# G3MWH4 (Core Histone H2A/H2B/H3 domain-containing protein), Bos taurus

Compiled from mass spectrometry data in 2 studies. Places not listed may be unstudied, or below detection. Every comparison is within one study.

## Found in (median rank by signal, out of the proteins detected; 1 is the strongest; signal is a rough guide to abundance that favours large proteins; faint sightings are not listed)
• milk; #210 of 400 (1 study)
• MDBK cells (Bos taurus with Caprine alphaherpesvirus 1); #2200 of 3100 (1 study)
• MDBK cells; #2200 of 3100 (1 study)